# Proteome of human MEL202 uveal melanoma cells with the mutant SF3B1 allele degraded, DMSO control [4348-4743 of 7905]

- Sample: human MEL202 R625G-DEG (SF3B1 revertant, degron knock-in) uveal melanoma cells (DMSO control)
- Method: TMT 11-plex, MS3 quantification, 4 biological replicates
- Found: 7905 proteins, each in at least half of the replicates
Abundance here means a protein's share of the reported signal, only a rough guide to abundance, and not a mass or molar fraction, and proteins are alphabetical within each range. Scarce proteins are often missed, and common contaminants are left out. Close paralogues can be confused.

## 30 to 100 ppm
- ABCB7, Iron-sulfur clusters transporter ABCB7, mitochondrial
- ABL2, Tyrosine-protein kinase ABL2
- ABT1, Activator of basal transcription 1
- ACP2, Lysosomal acid phosphatase
- ACP6, Lysophosphatidic acid phosphatase type 6
- ADAM23, Disintegrin and metalloproteinase domain-containing protein 23
- ADPGK, ADP-dependent glucokinase
- AEBP1, Adipocyte enhancer-binding protein 1
- AFAP1, Actin filament-associated protein 1
- AGGF1, Angiogenic factor with G patch and FHA domains 1
- AK4, Adenylate kinase 4, mitochondrial
- ALG2, Alpha-1,3/1,6-mannosyltransferase ALG2
- ALG9, Alpha-1,2-mannosyltransferase ALG9
- ANGEL2, Protein angel homolog 2
- AP3S1, AP-3 complex subunit sigma-1
- AP4E1, AP-4 complex subunit epsilon-1
- AP5M1, AP-5 complex subunit mu-1
- APC2, Adenomatous polyposis coli protein 2
- ARL6IP4, ADP-ribosylation factor-like protein 6-interacting protein 4
- ARL8A, ADP-ribosylation factor-like protein 8A
- ARMH3, Armadillo-like helical domain-containing protein 3
- ATP11A, Phospholipid-transporting ATPase IH
- ATP6AP2, Renin receptor
- ATP9A, Probable phospholipid-transporting ATPase IIA
- ATPAF1, ATP synthase mitochondrial F1 complex assembly factor 1
- ATRIP, ATR-interacting protein
- B2M, Beta-2-microglobulin
- BABAM2, BRISC and BRCA1-A complex member 2
- BARD1, BRCA1-associated RING domain protein 1
- BAZ2B, Bromodomain adjacent to zinc finger domain protein 2B
- BCR, Breakpoint cluster region protein
- BIRC2, Baculoviral IAP repeat-containing protein 2
- BIRC5, Baculoviral IAP repeat-containing protein 5
- BLTP3A, Bridge-like lipid transfer protein family member 3A
- BLTP3B, Bridge-like lipid transfer protein family member 3B
- BRCC3, Lys-63-specific deubiquitinase BRCC36
- C19orf47, Uncharacterized protein C19orf47
- C1orf122, Uncharacterized protein C1orf122
- C2CD5, C2 domain-containing protein 5
- CAB39L, Calcium-binding protein 39-like
- CABIN1, Calcineurin-binding protein cabin-1
- CACNA2D1, Voltage-dependent calcium channel subunit alpha-2/delta-1
- CACUL1, CDK2-associated and cullin domain-containing protein 1
- CAMKK1, Calcium/calmodulin-dependent protein kinase kinase 1
- CAMLG, Guided entry of tail-anchored proteins factor CAMLG
- CASP6, Caspase-6
- CCNDBP1, Cyclin-D1-binding protein 1
- CCNL1, Cyclin-L1
- CD109, CD109 antigen
- CD276, CD276 antigen
- CD320, CD320 antigen
- CD46, Membrane cofactor protein
- CD47, Leukocyte surface antigen CD47
- CD63, CD63 antigen
- CDC20, Cell division cycle protein 20 homolog
- CDC34, Ubiquitin-conjugating enzyme E2 R1
- CDH7, Cadherin-7
- CECR2, Chromatin remodeling regulator CECR2
- CEP78, Centrosomal protein of 78 kDa
- CEP95, Centrosomal protein of 95 kDa
- CETN2, Centrin-2
- CFAP20, Cilia- and flagella-associated protein 20
- CHD6, Chromodomain-helicase-DNA-binding protein 6
- CHMP3, Charged multivesicular body protein 3
- CHMP5, Charged multivesicular body protein 5
- CHMP6, Charged multivesicular body protein 6
- CIZ1, Cip1-interacting zinc finger protein
- CKS2, Cyclin-dependent kinases regulatory subunit 2
- CLEC3B, Tetranectin
- CLN5, Bis(monoacylglycero)phosphate synthase CLN5
- CMC1, COX assembly mitochondrial protein homolog
- CNNM2, Metal transporter CNNM2
- CNST, Consortin
- COASY, Bifunctional coenzyme A synthase
- COL19A1, Collagen alpha-1(XIX) chain
- COQ5, 2-methoxy-6-polyprenyl-1,4-benzoquinol methylase, mitochondrial
- CPEB4, Cytoplasmic polyadenylation element-binding protein 4
- CRBN, Protein cereblon
- CRLF3, Cytokine receptor-like factor 3
- CRYL1, Lambda-crystallin homolog
- CTU2, Cytoplasmic tRNA 2-thiolation protein 2
- CUSTOS, Protein CUSTOS
- CYB5R4, Cytochrome b5 reductase 4
- DAXX, Death domain-associated protein 6
- DCAKD, Dephospho-CoA kinase domain-containing protein
- DCP2, m7GpppN-mRNA hydrolase
- DCTN6, Dynactin subunit 6
- DDB2, DNA damage-binding protein 2
- DDR2, Discoidin domain-containing receptor 2
- DDX19B, ATP-dependent RNA helicase DDX19B
- DENND6A, Protein DENND6A
- DENR, Density-regulated protein
- DHRS13, Dehydrogenase/reductase SDR family member 13
- DHX32, Putative pre-mRNA-splicing factor ATP-dependent RNA helicase DHX32
- DMAC2L, ATP synthase subunit s, mitochondrial
- DNAJC21, DnaJ homolog subfamily C member 21
- DOCK11, Dedicator of cytokinesis protein 11
- DOCK4, Dedicator of cytokinesis protein 4
- DOHH, Deoxyhypusine hydroxylase
- DPH1, 2-(3-amino-3-carboxypropyl)histidine synthase subunit 1
- DPH2, 2-(3-amino-3-carboxypropyl)histidine synthase subunit 2
- DSCC1, Sister chromatid cohesion protein DCC1
- DSP, Desmoplakin
- DTNBP1, Dysbindin
- DUSP11, RNA/RNP complex-1-interacting phosphatase
- DYNLL2, Dynein light chain 2, cytoplasmic
- DYNLRB1, Dynein light chain roadblock-type 1
- ECE1, Endothelin-converting enzyme 1
- ELL, RNA polymerase II elongation factor ELL
- ELP4, Elongator complex protein 4
- EML3, Echinoderm microtubule-associated protein-like 3
- EPC1, Enhancer of polycomb homolog 1
- EPHX2, Bifunctional epoxide hydrolase 2
- ERAP2, Endoplasmic reticulum aminopeptidase 2
- ERCC6, DNA excision repair protein ERCC-6
- ETHE1, Persulfide dioxygenase ETHE1, mitochondrial
- EXD2, Exonuclease 3'-5' domain-containing protein 2
- EXT2, Exostosin-2
- FAM118B, Protein FAM118B
- FAM76B, Protein FAM76B
- FBXL18, F-box/LRR-repeat protein 18
- FBXO11, F-box only protein 11
- FOXP4, Forkhead box protein P4
- FRMD8, FERM domain-containing protein 8
- FYTTD1, UAP56-interacting factor
- GABARAP, Gamma-aminobutyric acid receptor-associated protein
- GCDH, Glutaryl-CoA dehydrogenase, mitochondrial
- GCFC2, Intron Large complex component GCFC2
- GGA1, ADP-ribosylation factor-binding protein GGA1
- GLTP, Glycolipid transfer protein
- GMEB1, Glucocorticoid modulatory element-binding protein 1
- GMIP, GEM-interacting protein
- GMPPA, Mannose-1-phosphate guanylyltransferase regulatory subunit alpha
- GPAA1, GPI-anchor transamidase component GPAA1
- GPC1, Glypican-1
- GPM6B, Neuronal membrane glycoprotein M6-b
- GPR161, G-protein coupled receptor 161
- GPR89B, Golgi pH regulator B
- GPT2, Alanine aminotransferase 2
- GRAMD1A, Protein Aster-A
- GREB1, Protein GREB1
- GTF2A1, Transcription initiation factor IIA subunit 1
- GUSB, Beta-glucuronidase
- H3-3A, Histone H3.3
- HAUS2, HAUS augmin-like complex subunit 2
- HDGFL3, Hepatoma-derived growth factor-related protein 3
- HDHD2, Haloacid dehalogenase-like hydrolase domain-containing protein 2
- HECTD4, Probable E3 ubiquitin-protein ligase HECTD4
- HIRA, Protein HIRA
- HIRIP3, HIRA-interacting protein 3
- HJURP, Holliday junction recognition protein
- HKDC1, Hexokinase HKDC1
- HOMER1, Homer protein homolog 1
- HPS5, BLOC-2 complex member HPS5
- HPS6, BLOC-2 complex member HPS6
- HS2ST1, Heparan sulfate 2-O-sulfotransferase 1
- HUS1, Checkpoint protein HUS1
- IBA57, Iron-sulfur cluster assembly factor IBA57, mitochondrial
- IFT81, Intraflagellar transport protein 81 homolog
- IGF1R, Insulin-like growth factor 1 receptor
- IMP4, U3 small nucleolar ribonucleoprotein protein IMP4
- INPP5B, Type II inositol 1,4,5-trisphosphate 5-phosphatase
- IREB2, Iron-responsive element-binding protein 2
- IRF2BPL, Probable E3 ubiquitin-protein ligase IRF2BPL
- ISOC1, Isochorismatase domain-containing protein 1
- ITGA2, Integrin alpha-2
- ITGA6, Integrin alpha-6
- JARID2, Protein Jumonji
- KANK2, KN motif and ankyrin repeat domain-containing protein 2
- KBTBD7, Kelch repeat and BTB domain-containing protein 7
- KHDC4, KH homology domain-containing protein 4
- KIF18B, Kinesin-like protein KIF18B
- KIFAP3, Kinesin-associated protein 3
- KIRREL1, Kin of IRRE-like protein 1
- KLHL22, Kelch-like protein 22
- KLHL7, Kelch-like protein 7
- KNSTRN, Small kinetochore-associated protein
- KRIT1, Krev interaction trapped protein 1
- KTI12, Protein KTI12 homolog
- LACTB, Serine beta-lactamase-like protein LACTB, mitochondrial
- LMBR1, Limb region 1 protein homolog
- LRRC1, Leucine-rich repeat-containing protein 1
- LRRC41, Leucine-rich repeat-containing protein 41
- LSM8, U6 snRNA-associated Sm-like protein LSm8
- LYSMD1, LysM and putative peptidoglycan-binding domain-containing protein 1
- MAD2L1BP, MAD2L1-binding protein
- MAP2K4, Dual specificity mitogen-activated protein kinase kinase 4
- MAP4K5, Mitogen-activated protein kinase kinase kinase kinase 5
- MARCHF6, E3 ubiquitin-protein ligase MARCHF6
- MAT1A, S-adenosylmethionine synthase isoform type-1
- MAX, Protein max
- MBD2, Methyl-CpG-binding domain protein 2
- MECR, Enoyl-[acyl-carrier-protein] reductase, mitochondrial
- MERTK, Tyrosine-protein kinase Mer
- METTL18, Histidine protein methyltransferase 1 homolog
- MFAP1, Microfibrillar-associated protein 1
- MFF, Mitochondrial fission factor
- MFHAS1, Malignant fibrous histiocytoma-amplified sequence 1
- MGAT5, Alpha-1,6-mannosylglycoprotein 6-beta-N-acetylglucosaminyltransferase A
- MIB1, E3 ubiquitin-protein ligase MIB1
- MICAL1, [F-actin]-monooxygenase MICAL1
- MICU1, Calcium uptake protein 1, mitochondrial
- MITF, Microphthalmia-associated transcription factor
- MLLT1, Protein ENL
- MLX, Max-like protein X
- MLXIP, MLX-interacting protein
- MMS22L, Protein MMS22-like
- MON1B, Vacuolar fusion protein MON1 homolog B
- MRPL10, Large ribosomal subunit protein uL10m
- MRPL21, Large ribosomal subunit protein bL21m
- MRPL53, Large ribosomal subunit protein mL53
- MRPS16, Small ribosomal subunit protein bS16m
- MRTFA, Myocardin-related transcription factor A
- MTA3, Metastasis-associated protein MTA3
- MTF2, Metal-response element-binding transcription factor 2
- MTX3, Metaxin-3
- N4BP2, NEDD4-binding protein 2
- NACC2, Nucleus accumbens-associated protein 2
- NAP1L5, Nucleosome assembly protein 1-like 5
- NAT1, Arylamine N-acetyltransferase 1
- NAXD, ATP-dependent (S)-NAD(P)H-hydrate dehydratase
- NCKAP5L, Nck-associated protein 5-like
- NDRG1, Protein NDRG1
- NDST1, Bifunctional heparan sulfate N-deacetylase/N-sulfotransferase 1
- NDUFB1, NADH dehydrogenase [ubiquinone] 1 beta subcomplex subunit 1
- NDUFB3, NADH dehydrogenase [ubiquinone] 1 beta subcomplex subunit 3
- NDUFB4, NADH dehydrogenase [ubiquinone] 1 beta subcomplex subunit 4
- NECAP2, Adaptin ear-binding coat-associated protein 2
- NECTIN2, Nectin-2
- NEMP1, Nuclear envelope integral membrane protein 1
- NFIL3, Nuclear factor interleukin-3-regulated protein
- NHEJ1, Non-homologous end-joining factor 1
- NR2F2, COUP transcription factor 2
- NSD1, Histone-lysine N-methyltransferase, H3 lysine-36 specific
- NSL1, Kinetochore-associated protein NSL1 homolog
- NUDT16, U8 snoRNA-decapping enzyme
- NUDT2, Bis(5'-nucleosyl)-tetraphosphatase [asymmetrical]
- NUFIP1, FMR1-interacting protein NUFIP1
- OARD1, ADP-ribose glycohydrolase OARD1
- OBI1, ORC ubiquitin ligase 1
- OCIAD1, OCIA domain-containing protein 1
- ORMDL1, ORM1-like protein 1
- OXSM, 3-oxoacyl-[acyl-carrier-protein] synthase, mitochondrial
- P2RX4, P2X purinoceptor 4
- P3H3, Prolyl 3-hydroxylase 3
- PALM, Paralemmin-1
- PARP2, Poly [ADP-ribose] polymerase 2
- PCLO, Protein piccolo
- PDK3, [Pyruvate dehydrogenase (acetyl-transferring)] kinase isozyme 3, mitochondrial
- PEX11B, Peroxisomal membrane protein 11B
- PHF2, Lysine-specific demethylase PHF2
- PHF20L1, PHD finger protein 20-like protein 1
- PHLDA1, Pleckstrin homology-like domain family A member 1
- PLP2, Proteolipid protein 2
- POLG, DNA polymerase subunit gamma-1
- POMP, Proteasome maturation protein
- POP4, Ribonuclease P protein subunit p29
- PPIC, Peptidyl-prolyl cis-trans isomerase C
- PPOX, Protoporphyrinogen oxidase
- PPP1CC, Serine/threonine-protein phosphatase PP1-gamma catalytic subunit
- PPP1R37, Protein phosphatase 1 regulatory subunit 37
- PPP3CC, Serine/threonine-protein phosphatase 2B catalytic subunit gamma isoform
- PRKCI, Protein kinase C iota type
- PRPF38B, Pre-mRNA-splicing factor 38B
- PSD3, PH and SEC7 domain-containing protein 3
- PSMG3, Proteasome assembly chaperone 3
- PTBP2, Polypyrimidine tract-binding protein 2
- PTPN13, Tyrosine-protein phosphatase non-receptor type 13
- PVR, Poliovirus receptor
- R3HCC1L, Coiled-coil domain-containing protein R3HCC1L
- RAB11FIP5, Rab11 family-interacting protein 5
- RAB20, Ras-related protein Rab-20
- RABEPK, Rab9 effector protein with kelch motifs
- RABGAP1L, Rab GTPase-activating protein 1-like
- RAC3, Ras-related C3 botulinum toxin substrate 3
- RAD23A, UV excision repair protein RAD23 homolog A
- RALGAPB, Ral GTPase-activating protein subunit beta
- RAP1GAP, Rap1 GTPase-activating protein 1
- RAPGEF4, Rap guanine nucleotide exchange factor 4
- RBM23, Probable RNA-binding protein 23
- RBM42, RNA-binding protein 42
- RBMS2, RNA-binding motif, single-stranded-interacting protein 2
- RBMX2, RNA-binding motif protein, X-linked 2
- RENBP, N-acylglucosamine 2-epimerase
- REXO2, Oligoribonuclease, mitochondrial
- RGL2, Ral guanine nucleotide dissociation stimulator-like 2
- RGS20, Regulator of G-protein signaling 20
- RIOK3, Serine/threonine-protein kinase RIO3
- RIPK2, Receptor-interacting serine/threonine-protein kinase 2
- RNF169, E3 ubiquitin-protein ligase RNF169
- RNF25, E3 ubiquitin-protein ligase RNF25
- RPS19BP1, Active regulator of SIRT1
- SARAF, Store-operated calcium entry-associated regulatory factor
- SASS6, Spindle assembly abnormal protein 6 homolog
- SCARF2, Scavenger receptor class F member 2
- SCFD2, Sec1 family domain-containing protein 2
- SDC1, Syndecan-1
- SEC11A, Signal peptidase complex catalytic subunit SEC11A
- SELENON, Selenoprotein N
- SELENOO, Protein adenylyltransferase SelO, mitochondrial
- SEPTIN3, Neuronal-specific septin-3
- SERPINE2, Glia-derived nexin
- SESN2, Sestrin-2
- SEZ6L2, Seizure 6-like protein 2
- SGF29, SAGA-associated factor 29
- SLAIN2, SLAIN motif-containing protein 2
- SLC12A9, Solute carrier family 12 member 9
- SLC16A3, Monocarboxylate transporter 4
- SLC25A25, Mitochondrial adenyl nucleotide antiporter SLC25A25
- SLC38A2, Sodium-coupled neutral amino acid symporter 2
- SLC39A6, Zinc transporter ZIP6
- SLMAP, Sarcolemmal membrane-associated protein
- SMAP2, Stromal membrane-associated protein 2
- SMARCD3, SWI/SNF-related matrix-associated actin-dependent regulator of chromatin subfamily D member 3
- SMG7, Nonsense-mediated mRNA decay factor SMG7
- SMG9, Nonsense-mediated mRNA decay factor SMG9
- SNUPN, Snurportin-1
- SNX14, Sorting nexin-14
- SPNS1, Protein spinster homolog 1
- SS18, Protein SSXT
- ST3GAL4, CMP-N-acetylneuraminate-beta-galactosamide-alpha-2,3-sialyltransferase 4
- STAP2, Signal-transducing adaptor protein 2
- STAT2, Signal transducer and activator of transcription 2
- STIM2, Stromal interaction molecule 2
- STRIP1, Striatin-interacting protein 1
- SURF2, Surfeit locus protein 2
- TBX2, T-box transcription factor TBX2
- TCEA3, Transcription elongation factor A protein 3
- TDP1, Tyrosyl-DNA phosphodiesterase 1
- TENM3, Teneurin-3
- TENT4B, Terminal nucleotidyltransferase 4B
- TEPSIN, AP-4 complex accessory subunit Tepsin
- TGFBRAP1, Transforming growth factor-beta receptor-associated protein 1
- THUMPD2, U6 snRNA (guanine-N(2))-methyltransferase THUMPD2
- THYN1, Thymocyte nuclear protein 1
- TIMM21, Mitochondrial import inner membrane translocase subunit Tim21
- TIMM8A, Mitochondrial import inner membrane translocase subunit Tim8 A
- TIMM9, Mitochondrial import inner membrane translocase subunit Tim9
- TMCO1, Calcium load-activated calcium channel
- TMED1, Transmembrane emp24 domain-containing protein 1
- TMEM128, Transmembrane protein 128
- TMEM135, Transmembrane protein 135
- TMEM184C, Transmembrane protein 184C
- TMEM205, Transmembrane protein 205
- TMEM263, Transmembrane protein 263
- TMX4, Thioredoxin-related transmembrane protein 4
- TNRC6B, Trinucleotide repeat-containing gene 6B protein
- TOM1, Target of Myb1 membrane trafficking protein
- TP53I3, Quinone oxidoreductase PIG3
- TPM1, Tropomyosin alpha-1 chain
- TPM2, Tropomyosin beta chain
- TRABD, TraB domain-containing protein
- TRAF4, TNF receptor-associated factor 4
- TRAPPC2B, Trafficking protein particle complex subunit 2B
- TRAPPC5, Trafficking protein particle complex subunit 5
- TRAPPC9, Trafficking protein particle complex subunit 9
- TRIM11, E3 ubiquitin-protein ligase TRIM11
- TSC22D1, TSC22 domain family protein 1
- TTC7B, Tetratricopeptide repeat protein 7B
- TUT7, Terminal uridylyltransferase 7
- TXNDC9, Thioredoxin domain-containing protein 9
- TYK2, Non-receptor tyrosine-protein kinase TYK2
- UBXN4, UBX domain-containing protein 4
- UBXN6, UBX domain-containing protein 6
- UGT8, 2-hydroxyacylsphingosine 1-beta-galactosyltransferase
- UHRF2, E3 ubiquitin-protein ligase UHRF2
- UNC13B, Protein unc-13 homolog B
- UQCC6, Ubiquinol-cytochrome c reductase complex assembly factor 6
- USP11, Ubiquitin carboxyl-terminal hydrolase 11
- USP22, Ubiquitin carboxyl-terminal hydrolase 22
- USP25, Ubiquitin carboxyl-terminal hydrolase 25
- VMA12, Vacuolar ATPase assembly protein VMA12
- VPS26C, Vacuolar protein sorting-associated protein 26C
- VPS37B, Vacuolar protein sorting-associated protein 37B
- VPS72, Vacuolar protein sorting-associated protein 72 homolog
- VTA1, Vacuolar protein sorting-associated protein VTA1 homolog
- VTI1A, Vesicle transport through interaction with t-SNAREs homolog 1A
- WASF3, Actin-binding protein WASF3
- WDR4, tRNA (guanine-N(7)-)-methyltransferase non-catalytic subunit WDR4
- WDR45B, WD repeat domain phosphoinositide-interacting protein 3
- WDSUB1, WD repeat, SAM and U-box domain-containing protein 1
- WIPF1, WAS/WASL-interacting protein family member 1
- WWTR1, WW domain-containing transcription regulator protein 1
- YTHDC1, YTH domain-containing protein 1
- ZBTB21, Zinc finger and BTB domain-containing protein 21
- ZBTB40, Zinc finger and BTB domain-containing protein 40
- ZC2HC1A, Zinc finger C2HC domain-containing protein 1A
- ZC3H8, Zinc finger CCCH domain-containing protein 8
- ZFPM1, Zinc finger protein ZFPM1
- ZGPAT, Zinc finger CCCH-type with G patch domain-containing protein
- ZNF281, Zinc finger protein 281
- ZNF532, Zinc finger protein 532
- ZNF687, Zinc finger protein 687
- ZNF71, Endothelial zinc finger protein induced by tumor necrosis factor alpha
- ZSWIM8, Zinc finger SWIM domain-containing protein 8
- ZYG11B, Protein zyg-11 homolog B